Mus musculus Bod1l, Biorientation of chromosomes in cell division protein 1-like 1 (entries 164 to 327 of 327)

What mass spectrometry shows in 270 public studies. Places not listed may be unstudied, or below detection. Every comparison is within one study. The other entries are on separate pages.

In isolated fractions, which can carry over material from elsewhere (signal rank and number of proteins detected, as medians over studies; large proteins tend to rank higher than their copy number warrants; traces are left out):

embryonic stem cells, nucleus — #900 of 4900 (2 studies, 290 to 1500)
embryonic stem cells, mitotic chromosomes — #770 of 3100 (1 study)
liver, nuclear extract — #1400 of 6500 (1 study)
kidney, nuclear extract — #1500 of 7200 (1 study)
bone marrow, cytoplasm — #1700 of 8000 (1 study)
lung, nuclear extract — #1800 of 7400 (1 study)
bone marrow, membranes — #2600 of 8900 (1 study)

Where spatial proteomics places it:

nucleus, including nuclear pore complex — cortical neurons

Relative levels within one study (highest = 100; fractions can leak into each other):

brain 100, liver 44, kidney 35
microglia 100, BV-2 cells 14, cultured microglia 5
fractions of neural stem cells: nucleus 100, whole 29, cytosol 26

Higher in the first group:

high-fat diet-induced obesity vs chow-fed control [inguinal white adipose tissue of adult male C57BL/6J mice]: 1.6x (n=5)
wild-type Citrobacter rodentium infection vs uninfected [intestinal epithelial cells isolated from the colon of mice]: 1.6x (n=2)
treated vs untreated [proximal colon of mice]: 1.6x (n=8)
rod-specific Vhl knockout vs control [outer nuclear layer of retinas from 2.5-month-old mice]: 2.8x (n=6)
zygotene vs leptotene spermatocytes [sorted male germ cells from mouse testis]: 1.9x (n=3)

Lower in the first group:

mTOR inhibitor (5 days) vs normal E4.5 [single pre-implantation mouse embryos]: 1.7x (n=4)
Compound 27 Elovl1 inhibitor (7 days) vs vehicle [membrane fraction of bone marrow cells from INR leukemic mice co-cultured with bone marrow endothelial cells]: 1.6x (n=3)
CD3/CD28 activation for 48 h vs non-stimulated, empty vector [primary CD4+ T cells from mice transduced with an empty vector]: 1.7x (n=4)
day 3 vs day 0 of reprogramming, CYLD-deficient [mouse embryonic fibroblasts and early iPSC colonies during reprogramming with Yamanaka factors]: 1.5x (n=3)
day 4 neutrophils vs day 0 progenitors, control cells [neutrophils differentiated from mouse Hoxb8 cells for 4 days vs mouse Hoxb8 cell-derived progenitors, before differentiation]: 7.3x (n=3)
transfected Kdo2-lipid A (1 ng/mL, 24 h) vs untreated [immortalized bone-marrow-derived macrophages from mice]: 2x (n=3)
Pam3CSK4 priming then transfected Kdo2-lipid A vs untreated [immortalized bone-marrow-derived macrophages from mice]: 1.6x (n=3)
differentiated enterocyte-like state (Wnt inhibition with IWP-2) vs crypt-like state (Wnt stimulation with CHIR99021) [mini-gut organoids grown from mouse Lgr5+ intestinal stem cells in Matrigel]: 2x (n=3)
differentiated (Wnt inhibition, IWP-2) vs crypt-like (Wnt stimulation, CHIR99021) [mini-gut organoids grown in Matrigel from mouse Lgr5+ intestinal stem cells]: 2x (n=3)
4 weeks vs 1 week of age [kidney of C57BL/6J mice]: 1.9x (n=10)
ethanol vs untreated, in wild-type cells [mouse kidney medullary (KM) cells]: 3.3x (n=3)
IgE, IL-4 and IL-33 vs untreated [cultured primary mouse mast cells]: 1.7x (n=4)
valinomycin vs vehicle [mouse NIH-3T3 fibroblasts]: 3.2x (n=3)

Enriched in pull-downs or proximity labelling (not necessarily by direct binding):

EdU pulse-chase (2 h) vs DMSO control with 2 h chase [streptavidin pull-downs of EdU-labelled DNA-bound proteins from murine polyomavirus-infected C57 mouse embryonic fibroblasts]: 15x (n=5)
flow-sorted mitotic chromosomes vs mitotic lysate pellet [mitotic lysate pellet of metaphase-arrested mouse E14Tg2a embryonic stem cells]: 5.9x (n=3)

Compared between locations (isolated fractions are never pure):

kidney vs brain [Mus musculus]: 2.9x lower (n=2)
liver vs brain [Mus musculus]: 2.3x lower (n=2)
liver vs brain [Mus musculus]: 1.4x lower (n=2)
nucleus vs whole cell input [mouse neural stem cells]: 3.4x higher (n=4)
nucleus vs cytosol [mouse neural stem cells]: 3.8x higher (n=4)

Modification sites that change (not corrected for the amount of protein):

S1011 phosphorylation (E9Q6J5): acetylcholine (30 min) vs untreated [isolated pancreatic islets of mice]: 2.7x higher (n=3)
S1071 phosphorylation (E9Q6J5): 4OHT induction of cRAF-ErT2 (2 h) vs non-induced, both with DMSO [Erk1-knockout, Erk2-null mouse embryonic stem cells expressing analogue-sensitive Erk2 Q103A and inducible cRAF-ErT2]: 3.1x higher (n=3)
S1071 phosphorylation (E9Q6J5): 1-NM-PP1 vs DMSO pretreatment, both with 4OHT induction [Erk1-knockout, Erk2-null mouse embryonic stem cells expressing analogue-sensitive Erk2 Q103A and inducible cRAF-ErT2]: 3.5x lower (n=3)
S1227 phosphorylation (E9Q6J5): pilocarpine-induced status epilepticus vs mock treatment, both 4 h after, diazepam given to both [hippocampus of adult male C57BL/6N mice]: 1.5x lower (n=4)
S1242 phosphorylation (E9Q6J5): high KCl (56 mM, 5 min) vs low KCl (5.6 mM, 5 min) [cultured hippocampal neurons from mouse embryos (DIV21)]: 1.7x higher (n=4)
S1242 phosphorylation (E9Q6J5): pilocarpine-induced status epilepticus vs mock treatment, both 4 h after, diazepam given to both [hippocampus of adult male C57BL/6N mice]: 1.4x lower (n=4)
S1364 phosphorylation (E9Q6J5): 32 °C vs 37 °C, both in 350 mOsm/l medium [quiescent primary lung fibroblasts from mice, grown to confluence in culture]: 1.6x lower (n=2)
S1411 phosphorylation (E9Q6J5): high KCl (56 mM, 5 min) vs low KCl (5.6 mM, 5 min) [cultured hippocampal neurons from mouse embryos (DIV21)]: 1.6x higher (n=4)
S1470 phosphorylation (E9Q6J5): insulin (100 nM, 10 min) vs no insulin, in control cells [mouse 3T3-L1 adipocytes differentiated in culture]: 12x higher (n=6)
S1470 phosphorylation (E9Q6J5): insulin (100 nM, 10 min) vs no insulin, in dexamethasone-treated cells [mouse 3T3-L1 adipocytes differentiated in culture]: 16x higher (n=4)
S1470 phosphorylation (E9Q6J5): insulin (100 nM, 10 min) vs no insulin, in TNF-treated cells [mouse 3T3-L1 adipocytes differentiated in culture]: 14x higher (n=4)
S1470 phosphorylation (E9Q6J5): insulin (100 nM, 10 min) vs no insulin, in MPQ-treated cells [mouse 3T3-L1 adipocytes differentiated in culture]: 21x higher (n=4)
S1470 phosphorylation (E9Q6J5): chronic insulin vs untreated, both insulin-stimulated [mouse 3T3-L1 adipocytes differentiated in culture]: 16x lower (n=4)
S1470 phosphorylation (E9Q6J5): EPO vs untreated, wild-type JAK2 [mouse Ba/F3 pro-B cells expressing JAK2]: quantified only in WT EPO (n=4)
S1470 phosphorylation (E9Q6J5): ruxolitinib and EPO vs EPO alone, wild-type JAK2 [mouse Ba/F3 pro-B cells expressing JAK2]: 3.6x lower (n=4)
S1470 phosphorylation (E9Q6J5): pilocarpine-induced status epilepticus vs mock treatment, both 4 h after, diazepam given to both [hippocampus of adult male C57BL/6N mice]: 1.4x higher (n=4)
S1470 phosphorylation (E9Q6J5): 32 °C vs 37 °C, both in 350 mOsm/l medium [quiescent primary lung fibroblasts from mice, grown to confluence in culture]: 3.6x lower (n=2)
S1685 phosphorylation (E9Q6J5): BCNU and auranofin (2 h) vs untreated, both without insulin [3T3-L1 adipocytes differentiated in culture from fibroblasts]: 2.3x higher (n=4)
S1685 phosphorylation (E9Q6J5): BCNU and auranofin (2 h) vs untreated, both stimulated with insulin [3T3-L1 adipocytes differentiated in culture from fibroblasts]: 1.8x higher (n=4)
S1685 phosphorylation (E9Q6J5): TNF vs untreated, both insulin-stimulated [mouse 3T3-L1 adipocytes differentiated in culture]: 1.5x higher (n=4)
S1685 phosphorylation (E9Q6J5): cisplatin (5 µM, 4 h) vs untreated [mouse embryonic stem cells grown in SILAC medium]: 4.2x higher (n=6)
S1685 phosphorylation (E9Q6J5): etoposide (0.5 µM, 4 h) vs untreated [mouse embryonic stem cells grown in SILAC medium]: 13x higher (n=2)
S1685 phosphorylation (UID15472): 1 Gy X-rays vs unirradiated, 4 h after irradiation [mouse IB10 embryonic stem cells]: 1.9x higher (n=6)
S236 phosphorylation (E9Q6J5): insulin (100 nM, 10 min) vs no insulin, in control cells [mouse 3T3-L1 adipocytes differentiated in culture]: 9.8x higher (n=6)
S236 phosphorylation (E9Q6J5): insulin (100 nM, 10 min) vs no insulin, in dexamethasone-treated cells [mouse 3T3-L1 adipocytes differentiated in culture]: 5.1x higher (n=4)
S236 phosphorylation (E9Q6J5): insulin (100 nM, 10 min) vs no insulin, in TNF-treated cells [mouse 3T3-L1 adipocytes differentiated in culture]: 6.2x higher (n=4)
S236 phosphorylation (E9Q6J5): chronic insulin vs untreated, both insulin-stimulated [mouse 3T3-L1 adipocytes differentiated in culture]: 16x lower (n=4)
S236 phosphorylation (E9Q6J5): JAK2 V617F vs wild-type JAK2, both untreated [mouse Ba/F3 pro-B cells expressing JAK2]: 1.8x higher (n=4)
S236 phosphorylation (E9Q6J5): EPO vs untreated, wild-type JAK2 [mouse Ba/F3 pro-B cells expressing JAK2]: 2.4x higher (n=4)
S236 phosphorylation (E9Q6J5): ruxolitinib and EPO vs EPO alone, wild-type JAK2 [mouse Ba/F3 pro-B cells expressing JAK2]: 4.1x lower (n=4)
S236 phosphorylation (E9Q6J5): MEK inhibitor vs DMSO [mouse Ba/F3 pro-B cells expressing JAK2 V617F]: 1.8x lower (n=4)
S236 phosphorylation (E9Q6J5): HBSS starvation (1 h) vs fed DMEM, in ULK1-re-expressing cells [ULK1/ULK2 double knockout mouse embryonic fibroblasts]: 3.3x lower (n=5)
S240 phosphorylation (E9Q6J5): insulin (100 nM, 10 min) vs no insulin, in dexamethasone-treated cells [mouse 3T3-L1 adipocytes differentiated in culture]: 2.1x lower (n=4)
S240 phosphorylation (E9Q6J5): ruxolitinib and EPO vs EPO alone, wild-type JAK2 [mouse Ba/F3 pro-B cells expressing JAK2]: 4.6x lower (n=4)
S240 phosphorylation (E9Q6J5): pilocarpine-induced status epilepticus vs mock treatment, both 4 h after, diazepam given to both [hippocampus of adult male C57BL/6N mice]: 1.4x lower (n=4)
S240 phosphorylation (E9Q6J5): day 3 vs day 1 after plating, wild-type Erk1 [mouse NIH3T3 cell clones stably expressing human Erk1]: 3.3x higher (n=3)
S240 phosphorylation (E9Q6J5): Fgfr2 lacking exon 18 vs full-length Fgfr2 [mouse NMuMG mammary epithelial cells stably expressing the indicated construct]: 1.5x higher (n=4)
S262 phosphorylation (UID15474): 1 Gy X-rays vs unirradiated, 4 h after irradiation [mouse IB10 embryonic stem cells]: 1.5x lower (n=6)
S2686 and/or S2689 phosphorylation (E9Q6J5): chronic insulin vs untreated, both insulin-stimulated [mouse 3T3-L1 adipocytes differentiated in culture]: 2.3x higher (n=4)
S2686 and/or S2689 phosphorylation (E9Q6J5): dexamethasone vs untreated, both insulin-stimulated [mouse 3T3-L1 adipocytes differentiated in culture]: 2x higher (n=4)
S2689 phosphorylation (E9Q6J5): high KCl (56 mM, 5 min) vs low KCl (5.6 mM, 5 min) [cultured hippocampal neurons from mouse embryos (DIV21)]: 1.4x higher (n=4)
S2739 phosphorylation (E9Q6J5): EPO vs untreated, wild-type JAK2 [mouse Ba/F3 pro-B cells expressing JAK2]: 2x lower (n=4)
S2751 phosphorylation (E9Q6J5): TNF vs untreated, both insulin-stimulated [mouse 3T3-L1 adipocytes differentiated in culture]: 1.6x higher (n=4)
S2777 phosphorylation (E9Q6J5): 32 °C vs 37 °C, both in 350 mOsm/l medium [quiescent primary lung fibroblasts from mice, grown to confluence in culture]: 1.6x lower (n=2)
S2794 and/or S2797 phosphorylation (E9Q6J5): antimycin A vs untreated, both insulin-stimulated [mouse 3T3-L1 adipocytes differentiated in culture]: 1.6x higher (n=4)
S2794 and/or S2797 phosphorylation (E9Q6J5): EPO vs untreated, wild-type JAK2 [mouse Ba/F3 pro-B cells expressing JAK2]: quantified only in WT untreated (n=4)
S2794 and/or S2797 phosphorylation (E9Q6J5): ruxolitinib and EPO vs EPO alone, wild-type JAK2 [mouse Ba/F3 pro-B cells expressing JAK2]: quantified only in WT RUX+EPO (n=4)
S2888 phosphorylation (E9Q6J5): Ybx1 shRNA knockdown vs non-targeting shRNA [mouse Ba/F3 pro-B cells expressing JAK2 V617F]: 3x higher (n=4)
S2888 phosphorylation (E9Q6J5): HBSS starvation (1 h) vs fed DMEM, in ULK1-re-expressing cells [ULK1/ULK2 double knockout mouse embryonic fibroblasts]: 2.3x lower (n=5)
S2888 phosphorylation (E9Q6J5): 32 °C vs 37 °C, both in 350 mOsm/l medium [quiescent primary lung fibroblasts from mice, grown to confluence in culture]: 2.4x lower (n=2)
S2888 phosphorylation (E9Q6J5): Fgfr2 lacking exon 18 overexpression vs GFP [mouse NMuMG mammary epithelial cells stably expressing the indicated construct]: quantified only in Fgfr2-dE18 (n=4)
S2888 phosphorylation (E9Q6J5): Fgfr2 lacking exon 18 vs full-length Fgfr2 [mouse NMuMG mammary epithelial cells stably expressing the indicated construct]: quantified only in Fgfr2-dE18 (n=4)
S2897 phosphorylation (E9Q6J5): 4OHT induction of cRAF-ErT2 (2 h) vs non-induced, both with DMSO [Erk1-knockout, Erk2-null mouse embryonic stem cells expressing analogue-sensitive Erk2 Q103A and inducible cRAF-ErT2]: 1.5x lower (n=3)
S2898 phosphorylation (E9Q6J5): insulin (100 nM, 10 min) vs no insulin, in dexamethasone-treated cells [mouse 3T3-L1 adipocytes differentiated in culture]: 2.1x lower (n=4)
S2898 phosphorylation (E9Q6J5): insulin (100 nM, 10 min) vs no insulin, in MPQ-treated cells [mouse 3T3-L1 adipocytes differentiated in culture]: 1.9x lower (n=4)
S2898 phosphorylation (E9Q6J5): chronic insulin vs untreated, both insulin-stimulated [mouse 3T3-L1 adipocytes differentiated in culture]: 2.5x higher (n=4)
S2898 phosphorylation (E9Q6J5): TNF vs untreated, both insulin-stimulated [mouse 3T3-L1 adipocytes differentiated in culture]: 1.5x higher (n=4)
S2898 phosphorylation (E9Q6J5): antimycin A vs untreated, both insulin-stimulated [mouse 3T3-L1 adipocytes differentiated in culture]: 1.8x higher (n=4)
S2898 phosphorylation (E9Q6J5): 4OHT induction of cRAF-ErT2 (2 h) vs non-induced, both with DMSO [Erk1-knockout, Erk2-null mouse embryonic stem cells expressing analogue-sensitive Erk2 Q103A and inducible cRAF-ErT2]: 1.6x lower (n=3)
S2898 phosphorylation (UID15518): 0.1 Gy X-rays vs unirradiated, 0.5 h after irradiation [mouse IB10 embryonic stem cells]: 1.6x higher (n=6)
S2898 phosphorylation (UID15518): 1 Gy X-rays vs unirradiated, 0.5 h after irradiation [mouse IB10 embryonic stem cells]: 1.6x higher (n=6)
S2907 phosphorylation (E9Q6J5): insulin (100 nM, 10 min) vs no insulin, in control cells [mouse 3T3-L1 adipocytes differentiated in culture]: 6.2x higher (n=6)
S2907 phosphorylation (E9Q6J5): insulin (100 nM, 10 min) vs no insulin, in TNF-treated cells [mouse 3T3-L1 adipocytes differentiated in culture]: 6.2x higher (n=4)
S2907 phosphorylation (E9Q6J5): insulin (100 nM, 10 min) vs no insulin, in MPQ-treated cells [mouse 3T3-L1 adipocytes differentiated in culture]: 7.4x higher (n=4)
S2907 phosphorylation (E9Q6J5): insulin (100 nM, 10 min) vs no insulin, in antimycin A-treated cells [mouse 3T3-L1 adipocytes differentiated in culture]: 7.4x higher (n=4)
S2907 phosphorylation (E9Q6J5): 32 °C vs 37 °C, both in 350 mOsm/l medium [quiescent primary lung fibroblasts from mice, grown to confluence in culture]: 2.7x lower (n=2)
S2920 phosphorylation (E9Q6J5): insulin (100 nM, 10 min) vs no insulin, in dexamethasone-treated cells [mouse 3T3-L1 adipocytes differentiated in culture]: 1.6x lower (n=4)
S2920 phosphorylation (E9Q6J5): chronic insulin vs untreated, both insulin-stimulated [mouse 3T3-L1 adipocytes differentiated in culture]: 1.6x higher (n=4)
S2920 phosphorylation (E9Q6J5): TNF vs untreated, both insulin-stimulated [mouse 3T3-L1 adipocytes differentiated in culture]: 1.7x higher (n=4)
S2920 phosphorylation (E9Q6J5): antimycin A vs untreated, both insulin-stimulated [mouse 3T3-L1 adipocytes differentiated in culture]: 1.6x higher (n=4)
S2920 phosphorylation (E9Q6J5): JAK2 V617F vs wild-type JAK2, both untreated [mouse Ba/F3 pro-B cells expressing JAK2]: quantified only in WT untreated (n=4)
S2920 phosphorylation (E9Q6J5): Ybx1 shRNA knockdown vs non-targeting shRNA [mouse Ba/F3 pro-B cells expressing JAK2 V617F]: 2x higher (n=4)
S2920 phosphorylation (E9Q6J5): quizartinib (24 h) vs untreated [mouse Ba/F3 cells expressing FLT3-ITD with the insertion in the juxtamembrane domain]: 2x higher (n=4)
S2920 phosphorylation (E9Q6J5): HBSS starvation (1 h) vs fed DMEM, in ULK1-re-expressing cells [ULK1/ULK2 double knockout mouse embryonic fibroblasts]: 1.6x higher (n=5)
S2920 phosphorylation (E9Q6J5): day 3 vs day 1 after plating, Erk1 R84H [mouse NIH3T3 cell clones stably expressing human Erk1]: 2.4x higher (n=3)
S2920 phosphorylation (E9Q6J5): Fgfr2 lacking exon 18 fused to Bicc1 vs full-length Fgfr2 fused to Bicc1 [mouse NMuMG mammary epithelial cells stably expressing the indicated construct]: 1.5x lower (n=3)
S2968 phosphorylation (E9Q6J5): quizartinib (24 h) vs untreated [mouse Ba/F3 cells expressing FLT3-ITD with the insertion in the juxtamembrane domain]: 1.7x lower (n=4)
S2968 phosphorylation (E9Q6J5): etoposide (0.5 µM, 4 h) vs untreated [mouse embryonic stem cells grown in SILAC medium]: 1.7x lower (n=2)
S2968 phosphorylation (E9Q6J5): day 3 vs day 1 after plating, wild-type Erk1 [mouse NIH3T3 cell clones stably expressing human Erk1]: 3x lower (n=3)
S3010 phosphorylation (E9Q6J5): JAK2 V617F vs wild-type JAK2, both untreated [mouse Ba/F3 pro-B cells expressing JAK2]: 1.9x lower (n=4)
S480 phosphorylation (E9Q6J5): day 3 vs day 1 after plating, Erk1 R84H [mouse NIH3T3 cell clones stably expressing human Erk1]: 3x higher (n=3)
S480 and/or S482 phosphorylation (E9Q6J5): ruxolitinib and EPO vs EPO alone, wild-type JAK2 [mouse Ba/F3 pro-B cells expressing JAK2]: 1.6x higher (n=4)
S480 and/or S482 phosphorylation (E9Q6J5): Ybx1 shRNA knockdown vs non-targeting shRNA [mouse Ba/F3 pro-B cells expressing JAK2 V617F]: 1.5x higher (n=4)
S632 phosphorylation (E9Q6J5): insulin stimulation vs no insulin, both untreated [3T3-L1 adipocytes differentiated in culture from fibroblasts]: 3.9x higher (n=4)
S632 phosphorylation (E9Q6J5): insulin (100 nM, 10 min) vs no insulin, in control cells [mouse 3T3-L1 adipocytes differentiated in culture]: 7.6x higher (n=6)
S632 phosphorylation (E9Q6J5): insulin (100 nM, 10 min) vs no insulin, in dexamethasone-treated cells [mouse 3T3-L1 adipocytes differentiated in culture]: 4.1x higher (n=4)
S632 phosphorylation (E9Q6J5): insulin (100 nM, 10 min) vs no insulin, in TNF-treated cells [mouse 3T3-L1 adipocytes differentiated in culture]: 7.4x higher (n=4)
S632 phosphorylation (E9Q6J5): insulin (100 nM, 10 min) vs no insulin, in MPQ-treated cells [mouse 3T3-L1 adipocytes differentiated in culture]: 6.4x higher (n=4); this study has 3 more such comparisons
S632 phosphorylation (E9Q6J5): TrkC D240A;D242A knock-in vs wild type [cortex of 4-6 week-old mice]: 1.4x lower (n=4)
S632 phosphorylation (E9Q6J5): HBSS starvation (1 h) vs fed DMEM, in ULK1-re-expressing cells [ULK1/ULK2 double knockout mouse embryonic fibroblasts]: 6x lower (n=5)
S632 phosphorylation (E9Q6J5): 4OHT induction of cRAF-ErT2 (2 h) vs non-induced, both with DMSO [Erk1-knockout, Erk2-null mouse embryonic stem cells expressing analogue-sensitive Erk2 Q103A and inducible cRAF-ErT2]: 2.4x higher (n=3)
S632 phosphorylation (E9Q6J5): 1-NM-PP1 vs DMSO pretreatment, both with 4OHT induction [Erk1-knockout, Erk2-null mouse embryonic stem cells expressing analogue-sensitive Erk2 Q103A and inducible cRAF-ErT2]: 2.1x lower (n=3)
S632 phosphorylation (UID86217): 1 Gy X-rays vs unirradiated, 5 min after irradiation [mouse IB10 embryonic stem cells]: 1.7x higher (n=6)
S632 phosphorylation (UID86217): 0.1 Gy X-rays vs unirradiated, 24 h after irradiation [mouse IB10 embryonic stem cells]: 2.5x higher (n=6)
S632 and/or S637 phosphorylation (E9Q6J5): 32 °C vs 37 °C, both in 350 mOsm/l medium [quiescent primary lung fibroblasts from mice, grown to confluence in culture]: 1.4x lower (n=2)
S634 phosphorylation (E9Q6J5): insulin (100 nM, 10 min) vs no insulin, in control cells [mouse 3T3-L1 adipocytes differentiated in culture]: 5.4x higher (n=6)
S634 phosphorylation (E9Q6J5): 4OHT induction of cRAF-ErT2 (2 h) vs non-induced, both with DMSO [Erk1-knockout, Erk2-null mouse embryonic stem cells expressing analogue-sensitive Erk2 Q103A and inducible cRAF-ErT2]: 2.6x higher (n=3)
S634 phosphorylation (E9Q6J5): 1-NM-PP1 vs DMSO pretreatment, both with 4OHT induction [Erk1-knockout, Erk2-null mouse embryonic stem cells expressing analogue-sensitive Erk2 Q103A and inducible cRAF-ErT2]: 2.6x lower (n=3)
S637 phosphorylation (E9Q6J5): insulin stimulation vs no insulin, both untreated [3T3-L1 adipocytes differentiated in culture from fibroblasts]: 2x higher (n=4)
S637 phosphorylation (E9Q6J5): insulin (100 nM, 10 min) vs no insulin, in control cells [mouse 3T3-L1 adipocytes differentiated in culture]: 5.9x higher (n=6)
S637 phosphorylation (E9Q6J5): insulin (100 nM, 10 min) vs no insulin, in dexamethasone-treated cells [mouse 3T3-L1 adipocytes differentiated in culture]: 3x higher (n=4)
S637 phosphorylation (E9Q6J5): insulin (100 nM, 10 min) vs no insulin, in TNF-treated cells [mouse 3T3-L1 adipocytes differentiated in culture]: 5.9x higher (n=4)
S637 phosphorylation (E9Q6J5): insulin (100 nM, 10 min) vs no insulin, in antimycin A-treated cells [mouse 3T3-L1 adipocytes differentiated in culture]: 3.7x higher (n=4)
S637 phosphorylation (E9Q6J5): 30 min of epiblast-like cell induction vs untreated [mouse embryonic stem cells (E14TG2a) differentiated towards epiblast-like cells]: 8.7x higher (n=4)
S637 phosphorylation (E9Q6J5): 1 h of epiblast-like cell induction vs untreated [mouse embryonic stem cells (E14TG2a) differentiated towards epiblast-like cells]: 6.3x higher (n=4)
S637 phosphorylation (E9Q6J5): 4OHT induction of cRAF-ErT2 (2 h) vs non-induced, both with DMSO [Erk1-knockout, Erk2-null mouse embryonic stem cells expressing analogue-sensitive Erk2 Q103A and inducible cRAF-ErT2]: 2.5x higher (n=3)
S637 phosphorylation (E9Q6J5): 1-NM-PP1 vs DMSO pretreatment, both with 4OHT induction [Erk1-knockout, Erk2-null mouse embryonic stem cells expressing analogue-sensitive Erk2 Q103A and inducible cRAF-ErT2]: 2.2x lower (n=3)
S637 phosphorylation (UID86219): 1 Gy X-rays vs unirradiated, 5 min after irradiation [mouse IB10 embryonic stem cells]: 1.7x higher (n=6)
S637 phosphorylation (UID86219): 0.1 Gy X-rays vs unirradiated, 24 h after irradiation [mouse IB10 embryonic stem cells]: 2.7x higher (n=6)
S656 phosphorylation (E9Q6J5): insulin (100 nM, 10 min) vs no insulin, in control cells [mouse 3T3-L1 adipocytes differentiated in culture]: 3.7x higher (n=6)
S656 phosphorylation (E9Q6J5): insulin (100 nM, 10 min) vs no insulin, in antimycin A-treated cells [mouse 3T3-L1 adipocytes differentiated in culture]: 2.2x higher (n=4)
S656 phosphorylation (E9Q6J5): chronic insulin vs untreated, both insulin-stimulated [mouse 3T3-L1 adipocytes differentiated in culture]: 3.4x lower (n=4)
S656 phosphorylation (E9Q6J5): dexamethasone vs untreated, both unstimulated [mouse 3T3-L1 adipocytes differentiated in culture]: 2.5x higher (n=4)
S795 phosphorylation (E9Q6J5): insulin (100 nM, 10 min) vs no insulin, in control cells [mouse 3T3-L1 adipocytes differentiated in culture]: quantified only in control insulin (n=6)
S795 phosphorylation (E9Q6J5): insulin (100 nM, 10 min) vs no insulin, in MPQ-treated cells [mouse 3T3-L1 adipocytes differentiated in culture]: quantified only in MPQ insulin (n=4)
S795 phosphorylation (E9Q6J5): day 3 vs day 1 after plating, Erk1 R84H [mouse NIH3T3 cell clones stably expressing human Erk1]: 6.5x lower (n=3)
S855 phosphorylation (E9Q6J5): pilocarpine-induced status epilepticus vs mock treatment, both 4 h after, diazepam given to both [hippocampus of adult male C57BL/6N mice]: 1.7x lower (n=4)
S864 phosphorylation (E9Q6J5): pilocarpine-induced status epilepticus vs mock treatment, both 4 h after, diazepam given to both [hippocampus of adult male C57BL/6N mice]: 1.7x higher (n=4)
T2890 phosphorylation (E9Q6J5): insulin (100 nM, 10 min) vs no insulin, in control cells [mouse 3T3-L1 adipocytes differentiated in culture]: 11x higher (n=6)
T2890 phosphorylation (E9Q6J5): insulin (100 nM, 10 min) vs no insulin, in TNF-treated cells [mouse 3T3-L1 adipocytes differentiated in culture]: 7.1x higher (n=4)
T2890 phosphorylation (E9Q6J5): insulin (100 nM, 10 min) vs no insulin, in antimycin A-treated cells [mouse 3T3-L1 adipocytes differentiated in culture]: 4.6x higher (n=4)
T2890 phosphorylation (E9Q6J5): chronic insulin vs untreated, both insulin-stimulated [mouse 3T3-L1 adipocytes differentiated in culture]: 5x lower (n=4)
T2890 phosphorylation (E9Q6J5): EPO vs untreated, wild-type JAK2 [mouse Ba/F3 pro-B cells expressing JAK2]: 4.7x higher (n=4)
T2890 phosphorylation (E9Q6J5): ruxolitinib and EPO vs EPO alone, wild-type JAK2 [mouse Ba/F3 pro-B cells expressing JAK2]: quantified only in WT EPO (n=4)
T2890 phosphorylation (E9Q6J5): pilocarpine-induced status epilepticus vs mock treatment, both 4 h after, diazepam given to both [hippocampus of adult male C57BL/6N mice]: 1.6x lower (n=4)
T2890 phosphorylation (E9Q6J5): 32 °C vs 37 °C, both in 350 mOsm/l medium [quiescent primary lung fibroblasts from mice, grown to confluence in culture]: 2.1x lower (n=2)
T655 and/or S656 and/or T657 phosphorylation (E9Q6J5): JAK2 V617F vs wild-type JAK2, both untreated [mouse Ba/F3 pro-B cells expressing JAK2]: 1.9x higher (n=4)
T894 phosphorylation (E9Q6J5): norepinephrine (30 min) vs untreated [isolated pancreatic islets of mice]: 1.6x lower (n=3)